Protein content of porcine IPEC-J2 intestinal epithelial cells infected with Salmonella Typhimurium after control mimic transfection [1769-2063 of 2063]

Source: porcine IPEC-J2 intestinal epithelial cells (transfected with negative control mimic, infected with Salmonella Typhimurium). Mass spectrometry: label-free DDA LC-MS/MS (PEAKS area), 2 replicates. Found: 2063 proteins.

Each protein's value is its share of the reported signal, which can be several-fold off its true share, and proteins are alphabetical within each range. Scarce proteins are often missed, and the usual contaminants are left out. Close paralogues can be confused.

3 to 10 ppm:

| gene | name |
| --- | --- |
| A0A5G2QMF2 | RRM domain-containing protein |
| A0A5G2QN35 | UEV domain-containing protein |
| AAK1 | AP2-associated protein kinase 1 |
| ACP1 | Low molecular weight cytosolic acid phosphatase |
| ACSL4 | Acyl-CoA synthetase long chain family member 4 |
| ADAMTS14 | ADAM metallopeptidase with thrombospondin type 1 motif 14 |
| ALAD | Delta-aminolevulinic acid dehydratase |
| ANKFY1 | Ankyrin repeat and FYVE domain containing 1 |
| ANLN | Anillin actin binding protein |
| APEH | Acylamino-acid-releasing enzyme |
| ARFGAP1 | ADP ribosylation factor GTPase activating protein 1 |
| ARHGAP21 | Rho GTPase activating protein 21 |
| BAK1 | BCL2 antagonist/killer 1 |
| CCAR1 | Cell division cycle and apoptosis regulator 1 |
| CHD6 | DNA helicase |
| CHMP6 | Charged multivesicular body protein 6 |
| CHP1 | Calcineurin like EF-hand protein 1 |
| CLUH | Clustered mitochondria protein homolog |
| COG1 | Conserved oligomeric Golgi complex subunit 1 |
| COG5 | Conserved oligomeric Golgi complex subunit 5 |
| CSTF1 | Cleavage stimulation factor 50 kDa subunit |
| CTBP1 | C-terminal binding protein 1 |
| CTRC | Uncharacterized protein |
| D2HGDH | FAD-binding PCMH-type domain-containing protein |
| DDX56 | RNA helicase |
| DOCK7 | Dedicator of cytokinesis 7 |
| DTYMK | dTMP kinase |
| DYNC1I1 | Dynein cytoplasmic 1 intermediate chain 1 |
| EIF2D | Eukaryotic translation initiation factor 2D |
| EIF4EBP3 | ANK_REP_REGION domain-containing protein |
| EMC8 | ER membrane protein complex subunit 8 |
| ENO2 | 2-phospho-D-glycerate hydro-lyase |
| EPS15 | Epidermal growth factor receptor pathway substrate 15 |
| EXOC6B | Exocyst complex component |
| FADS1 | Fatty acid desaturase 1 |
| FKBP8 | Peptidylprolyl isomerase |
| FXR1 | Uncharacterized protein |
| GCA | Grancalcin |
| GIPC1 | GIPC PDZ domain containing family member 1 |
| GMPR2 | GMP reductase |
| GNL1 | CP-type G domain-containing protein |
| GOLGB1 | Golgin B1 |
| HDHD5 | Haloacid dehalogenase like hydrolase domain containing 5 |
| HGH1 | Protein HGH1 homolog |
| HSPA6 | Heat shock 70 kDa protein 6 |
| HYI | Putative hydroxypyruvate isomerase |
| KIF15 | Kinesin family member 15 |
| KXD1 | 60S ribosomal protein L40 |
| LAMC1 | Laminin subunit gamma 1 |
| LEMD3 | Inner nuclear membrane protein Man1 isoform 1 |
| LIG3 | DNA ligase |
| LOC100516390 | AAA domain-containing protein |
| LOC102167522 | Uncharacterized protein |
| LUC7L3 | LUC7 like 3 pre-mRNA splicing factor |
| MMS19 | MMS19 nucleotide excision repair protein |
| MPI | Mannose-6-phosphate isomerase |
| MPRIP | Myosin phosphatase Rho interacting protein |
| MRPL2 | Ribosomal_L2_C domain-containing protein |
| MRPL28 | 39S ribosomal protein L28 mitochondrial |
| MRPS15 | 28S ribosomal protein S15 mitochondrial |
| MRPS17 | Uncharacterized protein |
| MRPS30 | 39S ribosomal protein S30 mitochondrial |
| MTA2 | Metastasis associated 1 family member 2 |
| NDUFA5 | Complex I subunit B13 |
| NELFB | Negative elongation factor complex member B |
| NELFE | Negative elongation factor E |
| NFKB2 | Nuclear factor kappa B subunit 2 |
| NOB1 | RNA-binding protein NOB1 |
| NOL10 | Nucleolar protein 10 |
| NUP214 | Nucleoporin 214 |
| OSBPL8 | Oxysterol-binding protein |
| PAK1 | Non-specific serine/threonine protein kinase |
| PCCB | Propionyl-CoA carboxylase beta chain mitochondrial |
| PCYT2 | CTP:phosphoethanolamine cytidylyltransferase |
| PEA15 | 15 kDa phosphoprotein enriched in astrocytes |
| PHGDH | D-3-phosphoglycerate dehydrogenase |
| PLD3 | Phospholipase D family member 3 |
| PLPBP | Pyridoxal phosphate homeostasis protein |
| PML | PML nuclear body scaffold |
| POGLUT1 | Protein O-glucosyltransferase 1 |
| POLR3A | DNA-directed RNA polymerase subunit |
| PPFIBP1 | PPFIA binding protein 1 |
| PPP2CB | Serine/threonine-protein phosphatase |
| PPP4C | Serine/threonine-protein phosphatase |
| PPP4R2 | Protein phosphatase 4 regulatory subunit 2 |
| PRKAA1 | Acetyl-CoA carboxylase kinase |
| PSIP1 | PC4 and SFRS1 interacting protein 1 |
| PTPN6 | Protein-tyrosine-phosphatase |
| PWP2 | Uncharacterized protein |
| RAB8A | RAB8A member RAS oncogene family |
| RABAC1 | Prenylated Rab acceptor protein 1 |
| RFC5 | Replication factor C subunit 5 |
| RPN1 | Dolichyl-diphosphooligosaccharide--protein glycosyltransferase subunit 1 |
| RPS6KB1 | Ribosomal protein S6 kinase |
| SCRN1 | Secernin 1 |
| SDF2 | Stromal cell-derived factor 2 |
| SDHC | Succinate dehydrogenase cytochrome b560 subunit mitochondrial |
| SEC16A | Protein transport protein sec16 |
| SERPINE2 | Serpin family E member 2 |
| SHC1 | SHC-transforming protein 1 |
| SLC25A13 | Solute carrier family 25 member 13 |
| SMC4 | Structural maintenance of chromosomes protein |
| SNF8 | Vacuolar-sorting protein SNF8 |
| SNTB2 | Syntrophin beta 2 |
| SNX6 | Sorting nexin 6 |
| SNX8 | Sorting nexin 8 |
| SPPL2B | Signal peptide peptidase like 2B |
| SRP19 | Signal recognition particle 19 |
| SRP54 | Signal recognition particle 54 kDa protein |
| SSBP1 | Single-stranded DNA-binding protein mitochondrial |
| STX5 | Syntaxin 5 |
| SUCLA2 | Succinate--CoA ligase |
| SUPV3L1 | ATP-dependent RNA helicase SUPV3L1 mitochondrial |
| TAB1 | PPM-type phosphatase domain-containing protein |
| TARS2 | Threonyl-tRNA synthetase |
| TBC1D23 | TBC1 domain family member 23 |
| TBCD | Tubulin-specific chaperone D |
| TEX10 | Testis expressed 10 |
| THOC2 | THO complex subunit 2 |
| TIMM44 | Translocase of inner mitochondrial membrane 44 |
| TMEM41B | Transmembrane protein 41B |
| TMTC3 | Dolichyl-phosphate-mannose--protein mannosyltransferase |
| TRIP13 | Pachytene checkpoint protein 2 homolog |
| TRMT1L | TRMT1-like protein |
| TSEN34 | tRNA-splicing endonuclease subunit Sen34 |
| TUBB6 | Tubulin beta chain |
| TUBGCP2 | Gamma-tubulin complex component |
| UBE2O | Ubiquitin conjugating enzyme E2 O |
| UBR5 | Ubiquitin protein ligase E3 component n-recognin 5 |
| UTRN | Uncharacterized protein |
| UXS1 | UDP-glucuronate decarboxylase 1 |
| VLDLR | Very low-density lipoprotein receptor |
| WASHC3 | Coiled-coil domain-containing protein 53 |
| WBP11 | Uncharacterized protein |
| WDR12 | Ribosome biogenesis protein WDR12 |
| XPO6 | Exportin-6 |
| ZC3H14 | Zinc finger CCCH domain-containing protein 14 |
| ZC3HAV1 | Zinc finger CCCH-type antiviral protein 1 isoform 1 |
| ZCCHC8 | Zinc finger CCHC-type containing 8 |

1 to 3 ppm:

| gene | protein |
| --- | --- |
| ADH5 | S-(hydroxymethyl)glutathione dehydrogenase |
| ALDH6A1 | Aldehyde dehydrogenase 6 family member A1 |
| APBB2 | Amyloid beta precursor protein binding family B member 2 |
| APIP | Methylthioribulose-1-phosphate dehydratase |
| ARHGAP18 | Rho GTPase activating protein 18 |
| ASCC3 | Activating signal cointegrator 1 complex subunit 3 |
| ATP13A1 | Endoplasmic reticulum transmembrane helix translocase |
| ATP2A1 | Calcium-transporting ATPase |
| BACH1 | BTB domain and CNC homolog 1 |
| BPHL | Biphenyl hydrolase like |
| C4H8orf33 | Chromosome 4 C8orf33 homolog |
| CDK11B | Protein kinase domain-containing protein |
| CLIP2 | Uncharacterized protein |
| COASY | Bifunctional coenzyme A synthase |
| COBLL1 | Cordon-bleu WH2 repeat protein like 1 |
| COMMD9 | COMM domain containing 9 |
| CROT | Carnitine O-octanoyltransferase |
| CSNK1A1 | Casein kinase I isoform alpha |
| CWC22 | CWC22 spliceosome associated protein homolog |
| CYP20A1 | Uncharacterized protein |
| DCLK2 | Doublecortin like kinase 2 |
| DDX10 | RNA helicase |
| DDX23 | RNA helicase |
| DDX54 | ATP-dependent RNA helicase DDX54 |
| DIS3 | DIS3 homolog exosome endoribonuclease and 3'-5' exoribonuclease |
| DNAJC2 | DnaJ homolog subfamily C member 2 |
| DNPEP | Aspartyl aminopeptidase |
| DPH5 | Diphthine methyl ester synthase |
| DST | Dystonin isoform X18 |
| DTD2 | D-aminoacyl-tRNA deacylase |
| EEF1A2 | Elongation factor 1-alpha |
| ELP1 | Elongator complex protein 1 |
| ENC1 | Ectoderm-neural cortex protein 1 |
| EPB41 | Protein 4.1 |
| ERMP1 | Endoplasmic reticulum metallopeptidase 1 |
| EXOG | Exo/endonuclease G |
| FAM98A | Family with sequence similarity 98 member A |
| FGD4 | Dynamin GTPase |
| GALNS | N-acetylgalactosamine-6-sulfatase |
| GATAD2A | GATA zinc finger domain containing 2A |
| GEMIN4 | Gem nuclear organelle associated protein 4 |
| GFM2 | Ribosome-releasing factor 2 mitochondrial |
| H1-0 | Histone H1.0 |
| H2AC21 | Histone H2A |
| HEATR5B | HEAT repeat containing 5B |
| HGS | Hepatocyte growth factor-regulated tyrosine kinase substrate |
| HSPA14 | Heat shock 70 kDa protein 14 |
| HSPG2 | Heparan sulfate proteoglycan 2 |
| IKBIP | Uncharacterized protein |
| IKBKB | I-kappa-B kinase |
| IPO9 | Importin 9 |
| JPT2 | Uncharacterized protein |
| KIFC3 | Kinesin-like protein |
| LANCL1 | LanC like 1 |
| LIPG | Lipoprotein lipase |
| LPP | Uncharacterized protein |
| LUC7L | LUC7 like |
| MET | HGF/SF receptor |
| MFGE8 | Lactadherin |
| MGLL | Monoglyceride lipase |
| MRPL47 | Mitochondrial ribosomal protein L47 |
| MST1R | Receptor protein-tyrosine kinase |
| MT1E | Metallothionein-1E |
| NCAPD2 | Condensin complex subunit 1 |
| NFKB1 | Nuclear factor NF-kappa-B p105 subunit |
| NRAS | GTPase NRas |
| NXF1 | Nuclear RNA export factor 1 |
| OGT | O-GlcNAc transferase subunit p110 |
| PAF1 | RNA polymerase II-associated factor 1 homolog |
| PALS1 | MAGUK p55 subfamily member 5 |
| PAPOLA | Poly(A) polymerase |
| PAPSS1 | 3'-phosphoadenosine-5'-phosphosulfate synthase |
| PARVA | Parvin alpha |
| PCCA | Propanoyl-CoA:carbon dioxide ligase subunit alpha |
| PCM1 | Pericentriolar material 1 |
| PDCD11 | Programmed cell death 11 |
| PELP1 | Modulator of non-genomic activity of estrogen receptor |
| PFDN4 | Prefoldin subunit 4 |
| PHLDB1 | Pleckstrin homology like domain family B member 1 |
| PIP4K2A | Phosphatidylinositol 5-phosphate 4-kinase type-2 alpha |
| PIP4K2C | Phosphatidylinositol-5-phosphate 4-kinase type 2 gamma |
| PITHD1 | PITH domain containing 1 |
| PLCG1 | 1-phosphatidylinositol 4 5-bisphosphate phosphodiesterase gamma |
| POLDIP2 | DNA polymerase delta interacting protein 2 |
| PPIG | Peptidyl-prolyl cis-trans isomerase G |
| PPP5C | Serine/threonine-protein phosphatase |
| PPWD1 | Peptidylprolyl isomerase domain and WD repeat-containing 1 |
| PRKACA | cAMP-dependent protein kinase catalytic subunit alpha |
| PRRC2A | Proline rich coiled-coil 2A |
| PTK2 | Non-specific protein-tyrosine kinase |
| PUM3 | Pumilio RNA binding family member 3 |
| RAB31 | RAB31 member RAS oncogene family |
| RAB35 | RAB35 member RAS oncogene family |
| RABEP2 | Rab GTPase-binding effector protein 2 |
| RDH13 | Retinol dehydrogenase 13 |
| RELCH | LisH domain and HEAT repeat-containing protein KIAA1468 isoform b |
| RETSAT | All-trans-retinol 13 14-reductase |
| RHOT1 | Ras homolog family member T1 |
| RRAGC | Ras-related GTP-binding protein |
| RRS1 | Ribosome biogenesis regulatory protein |
| SAMM50 | SAMM50 sorting and assembly machinery component |
| SCRIB | Scribble planar cell polarity protein |
| SECISBP2L | SECIS binding protein 2 like |
| SEPTIN10 | Septin |
| SLC1A1 | Amino acid transporter |
| SLC25A31 | ADP/ATP translocase |
| SLC4A7 | Anion exchange protein |
| SMARCA4 | SWI/SNF related matrix associated actin dependent regulator of chromatin subfamily a member 4 |
| SQSTM1 | Sequestosome 1 |
| STAT5B | Signal transducer and activator of transcription 5B |
| STK3 | Non-specific serine/threonine protein kinase |
| SUPT5H | Transcription elongation factor SPT5 |
| TANC1 | Tetratricopeptide repeat ankyrin repeat and coiled-coil containing 1 |
| UBE2V2 | Ubiquitin conjugating enzyme E2 V2 |
| UFL1 | E3 UFM1-protein ligase 1 |
| USP10 | Ubiquitin carboxyl-terminal hydrolase |
| USP47 | Ubiquitin specific peptidase 47 |
| VPS28 | Vacuolar protein sorting-associated protein 28 homolog |
| VTI1B | Vesicle transport through interaction with t-SNAREs 1B |
| WDR11 | WD repeat domain 11 |
| WDR82 | WD repeat domain 82 |
| XRCC5 | X-ray repair cross complementing 5 |
| YARS2 | Tyrosine--tRNA ligase |
| YES1 | Tyrosine-protein kinase |
| ZC3H15 | Zinc finger CCCH domain-containing protein 15 |
| ZFR | Zinc finger RNA binding protein |
| ZNF512B | Uridine-cytidine kinase |

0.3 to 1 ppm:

| gene name | protein name |
| --- | --- |
| ACY1 | N-acyl-L-amino-acid amidohydrolase |
| ARMT1 | Sugar phosphate phosphatase |
| CPSF2 | Cleavage and polyadenylation specificity factor subunit 2 |
| EPN3 | Epsin 3 |
| EXOC7 | Exocyst complex component 7 |
| EXOSC10 | Exosome component 10 |
| FBXO22 | F-box only protein 22 isoform a |
| IPO8 | Importin 8 |
| KIF3A | Kinesin-like protein |
| LGMN | Asparaginyl endopeptidase |
| LOC100157391 | Mitochondrial import inner membrane translocase subunit TIM23 |
| MAPK10 | Mitogen-activated protein kinase |
| MAPK9 | Mitogen-activated protein kinase |
| MYH7B | Myosin heavy chain 7B |
| NNT | Proton-translocating NAD(P)(+) transhydrogenase |
| NRDC | Nardilysin convertase |
| PCBP3 | Uncharacterized protein |
| POLR2B | DNA-directed RNA polymerase subunit beta |
| SEC61B | Protein transport protein Sec61 subunit beta |
| SIRT2 | Sirtuin 2 |
| STAG2 | Cohesin subunit SA-2 isoform b |
| SYNE2 | Spectrin repeat containing nuclear envelope protein 2 |
| TOP2B | DNA topoisomerase 2 |
| TRMT1 | tRNA (guanine(26)-N(2))-dimethyltransferase |
| TRNT1 | tRNA nucleotidyl transferase 1 |
| XYLB | Xylulose kinase |

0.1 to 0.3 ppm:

| gene | protein |
| --- | --- |
| ABCB1 | Uncharacterized protein |
| LOC100522455 | Phosphatidylcholine translocator ABCB4 |
| MTOR | Serine/threonine-protein kinase mTOR |